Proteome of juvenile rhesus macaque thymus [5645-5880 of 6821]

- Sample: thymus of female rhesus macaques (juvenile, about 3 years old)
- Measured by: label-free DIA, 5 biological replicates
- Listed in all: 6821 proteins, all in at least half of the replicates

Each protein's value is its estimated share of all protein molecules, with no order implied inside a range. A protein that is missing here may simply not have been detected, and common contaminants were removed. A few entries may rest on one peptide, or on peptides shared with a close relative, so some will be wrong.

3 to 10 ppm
id	description
A0A1D5Q0T0	
A0A1D5Q1K9	Uncharacterized protein
A0A1D5Q1Z4	
A0A1D5Q295	
A0A1D5Q7I2	
A0A1D5Q7N1	
A0A1D5Q7W3	
A0A1D5Q8X7	
A0A1D5QAL8	Probable ATP-dependent RNA helicase DDX56
A0A1D5QE17	
A0A1D5QG00	
A0A1D5QGJ6	
A0A1D5QII0	
A0A1D5QKQ0	
A0A1D5QNY9	
A0A1D5QQ96	
A0A1D5QQJ7	
A0A1D5QV07	
A0A1D5QXS6	
A0A1D5R044	
A0A1D5R0S2	
A0A1D5RA97	
A0A1D5RCR3	
A0A1D5RDH1	
A0A1D5RI04	
A0A1D5RJA5	
A9UKW2	Broad substrate specificity ATP-binding cassette transporter ABCG2
ADGRL2	Adhesion G protein-coupled receptor L2
AGAP2	ArfGAP with GTPase domain, ankyrin repeat and PH domain 2
AHDC1	AT-hook DNA binding motif containing 1
AK6	Adenylate kinase isoenzyme 6
ALOX5	Polyunsaturated fatty acid 5-lipoxygenase
AP5M1	AP-5 complex subunit mu-1
APPL2	DCC-interacting protein 13-beta
ARHGAP18	Rho GTPase-activating protein 18
ARPIN	Arpin
ASCC1	Activating signal cointegrator 1 complex subunit 1
ATG4C	Cysteine protease
BAD	BCL2 associated agonist of cell death
BECN1	Beclin-1
BICD2	BICD cargo adaptor 2
BORCS6	Uncharacterized protein
BRAF	non-specific serine/threonine protein kinase
BTG1	Protein BTG1
C19H19orf47	Chromosome 19 C19orf47 homolog
C8A	Complement C8 alpha chain
CA5B	Carbonic anhydrase
CCDC82	Coiled-coil domain containing 82
CD93	Complement component C1q receptor
CDC26	Anaphase-promoting complex subunit CDC26
CDC42SE1	CDC42 small effector protein 1
CEACAM5	Carcinoembryonic antigen-related cell adhesion molecule 5
CEP350	Centrosomal protein 350
CHTF18	Chromosome transmission fidelity protein 18 homolog
COX17	Cytochrome c oxidase copper chaperone
CTBP2	C-terminal-binding protein 2
CUX2	Homeobox protein cut-like
CYRIA	CYFIP related Rac1 interactor A
DDX54	ATP-dependent RNA helicase DDX54
DDX60	RNA helicase
DGAT1	Diacylglycerol O-acyltransferase 1
DGKE	Diacylglycerol kinase
DOCK9	Dedicator of cytokinesis 9
DTD2	D-aminoacyl-tRNA deacylase 2
DYNC2I2	Cytoplasmic dynein 2 intermediate chain 2
EGK_01630	Transport and Golgi organization protein 1 homolog
EGK_03995	Rabenosyn, RAB effector
EGK_05097	Vitellogenin domain-containing protein
EGK_06056	Coiled-coil domain-containing protein 88B
EGK_07520	Tudor domain-containing protein 7
EGK_07765	Cytochrome c
EGK_08447	MitoNEET-related protein 2
EGK_09527	Serine/threonine-protein phosphatase 4 regulatory subunit 1
EGK_10115	Mitochondrial import inner membrane translocase subunit Tim29
EGK_11500	TATA element modulatory factor 1 TATA binding domain-containing protein
EGK_12814	Copine-2
EGK_15149	Probable arginine--tRNA ligase, mitochondrial
EGK_15437	Major facilitator superfamily (MFS) profile domain-containing protein
EGK_15767	Starch-binding domain-containing protein 1
EGK_16245	Centrosomal protein of 44 kDa
EGK_17348	eIF-2-alpha kinase GCN2
EGK_17597	Poly [ADP-ribose] polymerase
EGK_18107	Bromodomain adjacent to zinc finger domain protein 1A
EGK_18572	Serine/threonine-protein kinase MRCK beta
EIF1AD	Probable RNA-binding protein EIF1AD
EMC7	Endoplasmic reticulum membrane protein complex subunit 7
ERC1	ELKS/RAB6-interacting/CAST family member 1
EXOC5	Exocyst complex component 5
F6QIJ1	
F6SE63	
F6T6Q3	
F6TBI5	
F6TSA3	
F6U2S2	
F6UIX9	
F6WZI2	
F6ZDR2	
F7A8G3	Ig-like domain-containing protein
F7EXI4	
F7GU34	
F7GWL9	
F7H8I9	
F7H9S0	
F7HC82	
FAM120C	Family with sequence similarity 120 member C
FASTKD5	FAST kinase domains 5
FCHO2	F-BAR domain only protein 2
FGL2	Fibroleukin
FLJ44606	Glutaredoxin-like protein
FMNL3	Formin like 3
FOXP1	Forkhead box P1
FUT8	Alpha-(1,6)-fucosyltransferase
GCC2	GRIP and coiled-coil domain containing 2
GCHFR	GTP cyclohydrolase 1 feedback regulatory protein
GGH	folate gamma-glutamyl hydrolase
GNA12	G protein subunit alpha 12
GOLGA4	Golgin subfamily A member 4 isoform 1
GPR89A	G protein-coupled receptor 89A
GRK5	G protein-coupled receptor kinase
GTF2H2	General transcription factor IIH subunit
H9Z620	
HELZ	Probable helicase with zinc finger domain
HERC1	HECT-type E3 ubiquitin transferase
HERC4	Probable E3 ubiquitin-protein ligase HERC4
INA	Vimentin
ING5	Inhibitor of growth family member 5
INIP	SOSS complex subunit C
INTS7	Integrator complex subunit 7
ISLR	Immunoglobulin superfamily containing leucine-rich repeat protein
ITGAM	Integrin subunit alpha M
ITGAX	Integrin subunit alpha X
JUND	Transcription factor JunD
KANSL3	KAT8 regulatory NSL complex subunit 3
KIAA1671	KIAA1671
KRI1	Protein KRI1 homolog
LAMA2	Laminin subunit alpha-2
LIN54	Protein lin-54 homolog
LLGL1	LLGL scribble cell polarity complex component 1
LOC114669832	Single Ig IL-1-related receptor
LOC695158	Guanylate binding protein 7
LOC721200	Uncharacterized protein
LPIN1	phosphatidate phosphatase
LRG1	Leucine rich alpha-2-glycoprotein 1
LYRM1	LYR motif containing 1
MALT1	Paracaspase
MAN2A2	Alpha-mannosidase
MCFD2	Multiple coagulation factor deficiency 2, ER cargo receptor complex subunit
MCM8	Cardiolipin synthase (CMP-forming)
MED16	Mediator of RNA polymerase II transcription subunit 16
MED29	Mediator of RNA polymerase II transcription subunit 29
MED4	Mediator of RNA polymerase II transcription subunit 4
MGAT1	Alpha-1,3-mannosyl-glycoprotein 2-beta-N-acetylglucosaminyltransferase
MGAT2	Alpha-1,6-mannosyl-glycoprotein 2-beta-N-acetylglucosaminyltransferase
MPEG1	Macrophage-expressed gene 1 protein
MPHOSPH6	M-phase phosphoprotein 6
MTMR2	Phosphatidylinositol-3,5-bisphosphate 3-phosphatase MTMR2
MTPAP	Mitochondrial poly(A) polymerase
MYO5A	Unconventional myosin-Va
NAA30	N-alpha-acetyltransferase 30
NBEAL2	Neurobeachin-like protein 2
NCOA6	Nuclear receptor coactivator 6
NF1	Neurofibromin
NFIX	Nuclear factor 1
NSD3	Histone-lysine N-methyltransferase NSD3
OASL	2'-5'-oligoadenylate synthetase like
PHYKPL	5-phosphohydroxy-L-lysine phospho-lyase
PIK3AP1	Phosphoinositide 3-kinase adapter protein 1
PIK3CG	Phosphatidylinositol 4,5-bisphosphate 3-kinase catalytic subunit gamma isoform
PIP4K2B	1-phosphatidylinositol-5-phosphate 4-kinase
PIPOX	Peroxisomal sarcosine oxidase
PIR	Pirin
PLXDC2	Plexin domain containing 2
POFUT2	GDP-fucose protein O-fucosyltransferase 2
POLD4	DNA polymerase delta 4, accessory subunit
POLR1B	Tubulin--tyrosine ligase
PPBP	C-X-C motif chemokine
PPP1R21	Protein phosphatase 1 regulatory subunit 21
PPP1R3D	Protein phosphatase 1 regulatory subunit
PRPF39	Pre-mRNA processing factor 39
PUS10	tRNA pseudouridine synthase Pus10
QRSL1	Glutamyl-tRNA(Gln) amidotransferase subunit A, mitochondrial
RAB28	RAB28, member RAS onco family
RAB37	small monomeric GTPase
RALGAPB	Ral GTPase-activating protein subunit beta
RASA1	Ras GTPase-activating protein 1
RBM28	RNA-binding protein 28
RIPK1	Receptor-interacting serine/threonine-protein kinase 1
RNF144A	E3 ubiquitin-protein ligase RNF144A
RPF2	Ribosome production factor 2 homolog
RPS6KA1	non-specific serine/threonine protein kinase
RRP15	RRP15-like protein
RUNX2	RUNX family transcription factor 2
SCAI	Protein SCAI
SCFD2	Sec1 family domain containing 2
SDAD1	Protein SDA1
SELL	L-selectin
SH2D2A	SH2 domain containing 2A
SHARPIN	Sharpin
SHKBP1	SH3KBP1-binding protein 1
SIRT3	Sirtuin 3
SMPD1	Sphingomyelin phosphodiesterase
SNX11	Sorting nexin-11
SPICE1	Spindle and centriole-associated protein 1
SRPK2	non-specific serine/threonine protein kinase
STARD5	StAR related lipid transfer domain containing 5
STARD9	StAR-related lipid transfer protein 9
STX10	Syntaxin 10
STX3	Syntaxin-3
STXBP1	Syntaxin-binding protein 1
SYNE3	Nesprin-3
SYT10	Synaptotagmin 10
TACO1	Translational activator of cytochrome c oxidase 1
TAF6L	TATA-box binding protein associated factor 6 like
TDRD3	Tudor domain-containing protein 3
TMEM143	Transmembrane protein 143
TMEM14B	Transmembrane protein 14C
TMEM63A	Transmembrane protein 63A
TNFAIP2	Tumor necrosis factor alpha-induced protein 2
TSPAN14	Tetraspanin
TSPAN9	Tetraspanin-9
USP4	Ubiquitin carboxyl-terminal hydrolase
UTP14A	UTP14A small subunit processome component
UTP20	UTP20 small subunit processome component
VPS41	Vacuolar protein sorting-associated protein 41 homolog
WASHC3	WASH complex subunit 3
WDR45	WD repeat domain phosphoinositide-interacting protein 4
WDR55	WD repeat-containing protein 55
WDR83	WD repeat domain-containing protein 83
WDR89	WD repeat-containing protein 89
YIPF6	Protein YIPF
ZC3H7A	Zinc finger CCCH-type containing 7A
ZDHHC5	Palmitoyltransferase
ZNF622	Cytoplasmic 60S subunit biogenesis factor ZNF622
ZNF787	Zinc finger protein 787
ZNF800	Zinc finger protein 800
ZNFX1	NFX1-type zinc finger-containing protein 1